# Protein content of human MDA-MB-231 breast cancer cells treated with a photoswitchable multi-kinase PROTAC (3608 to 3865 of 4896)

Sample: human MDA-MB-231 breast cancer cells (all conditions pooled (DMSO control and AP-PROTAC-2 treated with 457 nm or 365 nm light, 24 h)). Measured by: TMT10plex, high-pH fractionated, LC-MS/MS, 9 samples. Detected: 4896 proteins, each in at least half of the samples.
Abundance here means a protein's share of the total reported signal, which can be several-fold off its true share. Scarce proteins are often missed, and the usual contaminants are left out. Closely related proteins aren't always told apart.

G patch domain-containing protein 11 (GPATCH11): 29 ppm; Vacuolar-sorting protein SNF8 (SNF8): 29 ppm; 3-oxoacyl-[acyl-carrier-protein] synthase, mitochondrial (OXSM): 29 ppm; Signal transducer and activator of transcription 6 (STAT6): 29 ppm; Translation machinery-associated protein 16 (TMA16): 29 ppm; Protein TMED8 (TMED8): 29 ppm; Dehydrogenase/reductase SDR family member 6 (BDH2): 29 ppm; Diacylglycerol lipase-beta (DAGLB): 29 ppm; Alpha-1,6-mannosyl-glycoprotein 2-beta-N-acetylglucosaminyltransferase (MGAT2): 29 ppm; E3 ubiquitin-protein ligase NEDD4-like (NEDD4L): 29 ppm; Chloride channel CLIC-like protein 1 (CLCC1): 29 ppm; Large ribosomal subunit protein uL24m (MRPL24): 29 ppm; tRNA-splicing endonuclease subunit Sen34 (TSEN34): 29 ppm; Mediator of RNA polymerase II transcription subunit 31 (MED31): 29 ppm.
PRKR-interacting protein 1 (PRKRIP1): 29 ppm; Sorting nexin-8 (SNX8): 29 ppm; Aladin (AAAS): 29 ppm; Small ribosomal subunit protein mS25 (MRPS25): 29 ppm; Large ribosomal subunit protein uL23m (MRPL23): 29 ppm; Histone RNA hairpin-binding protein (SLBP): 29 ppm; EH domain-binding protein 1 (EHBP1): 29 ppm; Transmembrane protein 59 (TMEM59): 29 ppm; Glutamyl-tRNA(Gln) amidotransferase subunit B, mitochondrial (GATB): 29 ppm; Long-chain fatty acid transport protein 4 (SLC27A4): 29 ppm; Endoribonuclease LACTB2 (LACTB2): 29 ppm; Ubiquitin carboxyl-terminal hydrolase 22 (USP22): 29 ppm; Huntingtin (HTT): 29 ppm; Queuine tRNA-ribosyltransferase catalytic subunit 1 (QTRT1): 29 ppm.
DDB1- and CUL4-associated factor 7 (DCAF7): 29 ppm; Katanin p80 WD40 repeat-containing subunit B1 (KATNB1): 29 ppm; Protein kish-A (TMEM167A): 29 ppm; Dehydrogenase/reductase SDR family member 1 (DHRS1): 29 ppm; Transcriptional adapter 3 (TADA3): 29 ppm; Mitochondrial Rho GTPase 2 (RHOT2): 29 ppm; BET1-like protein (BET1L): 29 ppm; Transcriptional-regulating factor 1 (TRERF1): 29 ppm; General transcription factor 3C polypeptide 5 (GTF3C5): 29 ppm; Protein wntless homolog (WLS): 29 ppm; E3 ubiquitin-protein ligase ARIH2 (ARIH2): 29 ppm; KN motif and ankyrin repeat domain-containing protein 2 (KANK2): 29 ppm; CCA tRNA nucleotidyltransferase 1, mitochondrial (TRNT1): 29 ppm; E3 ubiquitin-protein ligase TRIM32 (TRIM32): 28 ppm.
E3 SUMO-protein ligase CBX4 (CBX4): 28 ppm; Nestin (NES): 28 ppm; Protein SON (SON): 28 ppm; Phosphatidylcholine transfer protein (PCTP): 28 ppm; Transcription factor Jun (JUN/JUND): 28 ppm; Telomere-associated protein RIF1 (RIF1): 28 ppm; Trafficking protein particle complex subunit 11 (TRAPPC11): 28 ppm; Biotin--protein ligase (HLCS): 28 ppm; LINE-1 retrotransposable element ORF1 protein (L1RE1): 28 ppm; STING ER exit protein (STEEP1): 28 ppm; SNARE-associated protein Snapin (SNAPIN): 28 ppm; Proteasome maturation protein (POMP): 28 ppm; Roquin-1 (RC3H1): 28 ppm; Phosphatidylinositol 4-kinase alpha (PI4KA): 28 ppm.
Box C/D snoRNA protein 1 (ZNHIT6): 28 ppm; Selenocysteine-specific elongation factor (EEFSEC): 28 ppm; COMM domain-containing protein 4 (COMMD4): 28 ppm; Methionine--tRNA ligase, mitochondrial (MARS2): 28 ppm; TNFAIP3-interacting protein 1 (TNIP1): 28 ppm; Pituitary tumor-transforming gene 1 protein-interacting protein (PTTG1IP): 28 ppm; Protein FAM107B (FAM107B): 28 ppm; tRNA (guanine(10)-N(2))-methyltransferase TRMT11 (TRMT11): 28 ppm; Interferon-induced 35 kDa protein (IFI35): 28 ppm; Spindle assembly abnormal protein 6 homolog (SASS6): 28 ppm; Surfeit locus protein 6 (SURF6): 28 ppm; tRNA (cytidine(32)/guanosine(34)-2'-O)-methyltransferase (FTSJ1): 28 ppm; Protein FAM162A (FAM162A): 28 ppm; Mediator of RNA polymerase II transcription subunit 23 (MED23): 28 ppm.
NADH dehydrogenase [ubiquinone] 1 beta subcomplex subunit 9 (NDUFB9): 28 ppm; COUP transcription factor 2 (NR2F2/NR2F1): 28 ppm; MAP kinase-interacting serine/threonine-protein kinase 1 (MKNK1): 28 ppm; Mediator of RNA polymerase II transcription subunit 24 (MED24): 28 ppm; Pericentrin (PCNT): 28 ppm; Bromodomain-containing protein 2 (BRD2): 28 ppm; Solute carrier family 12 member 2 (SLC12A2): 28 ppm; Calcium-regulated heat-stable protein 1 (CARHSP1): 28 ppm; Dimethyladenosine transferase (DIMT1): 27 ppm; Protein unc-119 homolog A (UNC119): 27 ppm; DCC-interacting protein 13-beta (APPL2): 27 ppm; Dynactin subunit 5 (DCTN5): 27 ppm; DnaJ homolog subfamily B member 4 (DNAJB4): 27 ppm; Striatin (STRN): 27 ppm.
Sister chromatid cohesion protein DCC1 (DSCC1): 27 ppm; Ganglioside-induced differentiation-associated protein 1 (GDAP1): 27 ppm; PDZ and LIM domain protein 3 (PDLIM3): 27 ppm; Lysine-specific demethylase 2A (KDM2A): 27 ppm; Probable C-mannosyltransferase DPY19L4 (DPY19L4): 27 ppm; AP-5 complex subunit mu-1 (AP5M1): 27 ppm; Arginine-glutamic acid dipeptide repeats protein (RERE): 27 ppm; CCR4-NOT transcription complex subunit 4 (CNOT4): 27 ppm; Acyl-CoA (8-3)-desaturase (FADS1): 27 ppm; F-box/LRR-repeat protein 6 (FBXL6): 27 ppm; mRNA-capping enzyme (RNGTT): 27 ppm; Prenylcysteine oxidase 1-like (PCYOX1L): 27 ppm; Mitochondrial inner membrane protein Mpv17 (MPV17): 27 ppm; Spectrin beta chain, non-erythrocytic 2 (SPTBN2): 27 ppm.
Ubiquitin thioesterase OTUB2 (OTUB2): 27 ppm; Origin recognition complex subunit 3 (ORC3): 27 ppm; EF-hand domain-containing protein D1 (EFHD1): 27 ppm; E3 ubiquitin-protein ligase TRIM47 (TRIM47): 27 ppm; Trafficking protein particle complex subunit 8 (TRAPPC8): 27 ppm; Complement decay-accelerating factor (CD55): 27 ppm; Protein GOLM2 (GOLM2): 27 ppm; Ribosomal protein uL30-like (RPL7L1): 27 ppm; Glycosyltransferase 8 domain-containing protein 1 (GLT8D1): 27 ppm; Ras-related protein Rab-12 (RAB12): 27 ppm; NFU1 iron-sulfur cluster scaffold homolog, mitochondrial (NFU1): 27 ppm; CD320 antigen (CD320): 27 ppm; Nucleoside diphosphate kinase homolog 5 (NME5): 26 ppm; Transcriptional repressor CTCF (CTCF): 26 ppm.
Probable glutathione peroxidase 8 (GPX8): 26 ppm; G patch domain-containing protein 1 (GPATCH1): 26 ppm; Large ribosomal subunit protein mL63 (MRPL57): 26 ppm; Serine/threonine-protein kinase RIO3 (RIOK3): 26 ppm; BRISC and BRCA1-A complex member 2 (BABAM2): 26 ppm; Outer kinetochore KNL1 complex subunit ZWINT (ZWINT): 26 ppm; Folliculin (FLCN): 26 ppm; Charged multivesicular body protein 6 (CHMP6): 26 ppm; Arpin (ARPIN/AP3S2): 26 ppm; Barrier-to-autointegration factor (BANF1): 26 ppm; Histone chaperone ASF1B (ASF1B): 26 ppm; Vacuolar protein sorting-associated protein 11 homolog (VPS11): 26 ppm; Acyl carrier protein, mitochondrial (NDUFAB1): 26 ppm; Protein Smaug homolog 2 (SAMD4B): 26 ppm.
Endothelial protein C receptor (PROCR): 26 ppm; Ribose-phosphate pyrophosphokinase 1 (PRPS1): 26 ppm; Dynein axonemal heavy chain 11 (DNAH11): 26 ppm; Small ribosomal subunit protein bS6m (MRPS6): 26 ppm; Cellular retinoic acid-binding protein 2 (CRABP2): 26 ppm; RNA demethylase ALKBH5 (ALKBH5): 26 ppm; Basal cell adhesion molecule (BCAM): 26 ppm; eIF-2-alpha kinase GCN2 (EIF2AK4): 26 ppm; DNA-binding protein REPIN1 (REPIN1): 26 ppm; Mediator of DNA damage checkpoint protein 1 (MDC1): 26 ppm; DnaJ homolog subfamily B member 14 (DNAJB14): 26 ppm; Transcriptional repressor NF-X1 (NFX1): 26 ppm; Rho GTPase-activating protein 10 (ARHGAP10): 26 ppm; Serine/threonine-protein kinase 17B (STK17B): 26 ppm.
Rho guanine nucleotide exchange factor 28 (ARHGEF28): 26 ppm; Kinesin-associated protein 3 (KIFAP3): 26 ppm; RNA-binding protein PNO1 (PNO1): 26 ppm; Serum response factor-binding protein 1 (SRFBP1): 26 ppm; Cell division cycle protein 23 homolog (CDC23): 26 ppm; Anoctamin-6 (ANO6): 26 ppm; Tetraspanin-4 (TSPAN4): 26 ppm; Pyrroline-5-carboxylate reductase 3 (PYCR3): 26 ppm; DNA-binding protein SATB2 (SATB2): 26 ppm; Leucine-rich repeat and WD repeat-containing protein 1 (LRWD1): 26 ppm; Nuclear transcription factor Y subunit beta (NFYB): 26 ppm; Activating signal cointegrator 1 complex subunit 2 (ASCC2): 26 ppm; RNA ligase 1 (RLIG1): 26 ppm; Vesicle-associated membrane protein 7 (VAMP7): 26 ppm.
Oxysterol-binding protein-related protein 1 (OSBPL1A): 26 ppm; RUS family member 1 (RUSF1): 26 ppm; Ubiquinone biosynthesis protein COQ9, mitochondrial (COQ9): 26 ppm; General transcription factor IIH subunit 2-like protein (GTF2H2C/GTF2H2): 26 ppm; Bcl-2 homologous antagonist/killer (BAK1): 26 ppm; Cytochrome b-c1 complex subunit 6, mitochondrial (UQCRH/UQCRHL): 26 ppm; Formin-like protein 3 (FMNL3): 26 ppm; p53 and DNA damage-regulated protein 1 (PDRG1): 26 ppm; Cullin-9 (CUL9): 26 ppm; Rho GTPase-activating protein 28 (ARHGAP28): 26 ppm; ASNSD1 upstream open reading frame protein (ASDURF): 26 ppm; Cyclin-dependent kinase 13 (CDK13): 26 ppm; Golgi SNAP receptor complex member 1 (GOSR1): 26 ppm; NADH dehydrogenase [ubiquinone] 1 alpha subcomplex assembly factor 3 (NDUFAF3): 25 ppm.
Biogenesis of lysosome-related organelles complex 1 subunit 1 (BLOC1S1): 25 ppm; Cytochrome b5 (CYB5A): 25 ppm; Formin-binding protein 1-like (FNBP1L): 25 ppm; E3 ubiquitin-protein ligase MARCHF5 (MARCHF5): 25 ppm; Plexin domain-containing protein 2 (PLXDC2): 25 ppm; DNA dC->dU-editing enzyme APOBEC-3G (APOBEC3G): 25 ppm; Cysteine protease ATG4C (ATG4C): 25 ppm; snRNA-activating protein complex subunit 4 (SNAPC4): 25 ppm; Ral GTPase-activating protein subunit beta (RALGAPB): 25 ppm; Interferon-inducible double-stranded RNA-dependent protein kinase activator A (PRKRA): 25 ppm; SH3 domain-binding protein 1 (SH3BP1/BARGIN): 25 ppm; Caveolae-associated protein 3 (CAVIN3): 25 ppm; Molybdenum cofactor sulfurase (MOCOS): 25 ppm; Sialin (SLC17A5): 25 ppm.
Arginyl-tRNA--protein transferase 1 (ATE1): 25 ppm; Regulatory-associated protein of mTOR (RPTOR): 25 ppm; Gap junction alpha-1 protein (GJA1): 25 ppm; Signal recognition particle 19 kDa protein (SRP19): 25 ppm; Alpha-ketoglutarate-dependent dioxygenase alkB homolog 4 (ALKBH4): 25 ppm; Septin-8 (SEPTIN8): 25 ppm; Ubiquinol-cytochrome-c reductase complex assembly factor 3 (UQCC3): 25 ppm; GEL complex subunit OPTI (RAB5IF): 25 ppm; Pleckstrin-2 (PLEK2): 25 ppm; Transcriptional enhancer factor TEF-1 (TEAD1): 25 ppm; Xaa-Arg dipeptidase (PM20D2): 25 ppm; Reticulocalbin-3 (RCN3): 25 ppm; Zinc finger CCCH domain-containing protein 11A (ZC3H11A): 25 ppm; E3 ubiquitin-protein ligase RNF113A (RNF113A): 25 ppm.
Oxysterol-binding protein-related protein 10 (OSBPL10): 25 ppm; Cytosolic Fe-S cluster assembly factor NUBP2 (NUBP2): 25 ppm; Receptor-type tyrosine-protein phosphatase eta (PTPRJ): 25 ppm; Regulation of nuclear pre-mRNA domain-containing protein 2 (RPRD2): 25 ppm; Serine/threonine-protein phosphatase 2B catalytic subunit beta isoform (PPP3CB): 25 ppm; Transmembrane protein 230 (TMEM230): 25 ppm; THO complex subunit 1 (THOC1): 25 ppm; Glutamine amidotransferase-like class 1 domain-containing protein 1 (GATD1): 25 ppm; NEDD4 family-interacting protein 1 (NDFIP1): 25 ppm; DNA dC->dU-editing enzyme APOBEC-3C (APOBEC3C): 25 ppm; Mannose-6-phosphate isomerase (MPI): 25 ppm; Alpha-ketoglutarate-dependent dioxygenase FTO (FTO): 24 ppm; Calcium uniporter protein, mitochondrial (MCU): 24 ppm; Ribosomal RNA-processing protein 8 (RRP8): 24 ppm.
Integral membrane protein 2B (ITM2B): 24 ppm; Isochorismatase domain-containing protein 2 (ISOC2): 24 ppm; MICOS complex subunit MIC13 (MICOS13): 24 ppm; Zinc finger protein 800 (ZNF800): 24 ppm; Splicing factor Cactin (CACTIN): 24 ppm; Pre-mRNA-splicing factor CWC22 homolog (CWC22): 24 ppm; TBC1 domain family member 5 (TBC1D5): 24 ppm; GAS2-like protein 1 (GAS2L1): 24 ppm; E3 ubiquitin-protein transferase RMND5A (RMND5A): 24 ppm; Ataxin-3 (ATXN3): 24 ppm; PHD finger-like domain-containing protein 5A (PHF5A): 24 ppm; Beta-glucuronidase (GUSB): 24 ppm; FAST kinase domain-containing protein 5, mitochondrial (FASTKD5): 24 ppm; Serpin B8 (SERPINB8): 24 ppm.
Putative monooxygenase p33MONOX (KIAA1191): 24 ppm; Transcription initiation factor IIA subunit 2 (GTF2A2): 24 ppm; Ganglioside GM2 activator (GM2A): 24 ppm; Phosphatidylinositol-3-phosphate phosphatase MTMR1 (MTMR1): 24 ppm; Small integral membrane protein 12 (SMIM12): 24 ppm; Activating signal cointegrator 1 complex subunit 1 (ASCC1): 24 ppm; Mixed lineage kinase domain-like protein (MLKL): 24 ppm; Bridge-like lipid transfer protein family member 3B (BLTP3B): 24 ppm; Transmembrane protein 161A (TMEM161A): 24 ppm; Transforming growth factor-beta-induced protein ig-h3 (TGFBI): 24 ppm; DNA-directed RNA polymerase II subunit RPB11-a (POLR2J/POLR2J2/POLR2J3): 24 ppm; Solute carrier family 12 member 7 (SLC12A7): 24 ppm; Mediator of RNA polymerase II transcription subunit 27 (MED27): 24 ppm; Laminin subunit alpha-2 (LAMA2): 24 ppm.
Lysyl oxidase homolog 2 (LOXL2): 24 ppm; 26S proteasome non-ATPase regulatory subunit 10 (PSMD10): 24 ppm; RNA binding motif protein, X-linked-like-1 (RBMXL1): 24 ppm; Elongator complex protein 5 (ELP5): 24 ppm; Protein FAM98C (FAM98C): 24 ppm; Kelch-like ECH-associated protein 1 (KEAP1): 23 ppm; Exonuclease 3'-5' domain-containing protein 2 (EXD2): 23 ppm; CDGSH iron-sulfur domain-containing protein 1 (CISD1): 23 ppm; Tumor necrosis factor receptor superfamily member 12A (TNFRSF12A): 23 ppm; Kinesin-like protein KIF3A (KIF3A): 23 ppm; GPN-loop GTPase 1 (GPN1): 23 ppm; EKC/KEOPS complex subunit GON7 (GON7): 23 ppm; TATA box-binding protein-like 1 (TBPL1): 23 ppm; Vitamin K epoxide reductase complex subunit 1-like protein 1 (VKORC1L1): 23 ppm.
Exosome complex component RRP46 (EXOSC5): 23 ppm; Volume-regulated anion channel subunit LRRC8E (LRRC8E): 23 ppm; Vacuole membrane protein 1 (VMP1): 23 ppm; RNA-binding protein 38 (RBM38/RBM24): 23 ppm; PMS1 protein homolog 1 (PMS1): 23 ppm; 5'-deoxynucleotidase HDDC2 (HDDC2): 23 ppm.